Proteins co-purifying with mNeonGreen-tagged TbTOM1 from cryomilled Trypanosoma brucei cells

In mammals, TOM1 is an endosomal adaptor whose VHS domain helps it recognise cargo and recruit trafficking machinery. A trypanosome ortholog, TbTOM1, was tagged with mNeonGreen. Cells expressing it were cryomilled to a powder, and the tagged protein was pulled down with anti-mNeonGreen beads. The comparison is against the same pull-down from cells expressing mNeonGreen alone.

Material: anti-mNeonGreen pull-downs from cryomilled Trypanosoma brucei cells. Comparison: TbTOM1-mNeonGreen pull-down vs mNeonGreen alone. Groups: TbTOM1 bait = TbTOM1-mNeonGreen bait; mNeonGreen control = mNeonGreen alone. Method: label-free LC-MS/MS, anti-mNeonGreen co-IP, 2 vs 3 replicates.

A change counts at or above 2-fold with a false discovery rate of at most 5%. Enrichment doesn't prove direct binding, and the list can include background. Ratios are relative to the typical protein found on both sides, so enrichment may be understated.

Of 548 proteins compared, 9 were enriched.

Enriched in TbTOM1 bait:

| gene | description | factor |
| --- | --- | --- |
| Tb927.11.10770 | VHS domain containing protein, putative | 6400-fold |
| Tb927.10.2020 | hexokinase | 12-fold |
| Tb927.10.3560 | arginine N-methyltransferase, putative | 12-fold |
| Tb927.11.14270 | STE group serine/threonine-protein kinase, putative | 11-fold |
| Tb927.9.9730 | Flagellar pocket protein FP45 | 8.5-fold |
| Tb927.9.12070 | hypothetical protein, conserved | 8.4-fold |
| Tb927.7.3020 | Nitroreductase family, putative | 4.3-fold |

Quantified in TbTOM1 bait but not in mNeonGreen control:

| gene | protein | replicates detected |
| --- | --- | --- |
| Tb927.7.2740 | hypothetical protein, conserved | 2/2 |
| Tb927.7.810 | hypothetical protein, conserved | 2/2 |

The most enriched protein carries a VHS domain and is probably the tagged bait itself. The flagellar pocket protein FP45 also co-purifies; in trypanosomes the flagellar pocket is the only site of endocytosis. Hexokinase, an abundant glycosomal enzyme, is also enriched, and may be a specific partner or a carry-over from its high abundance.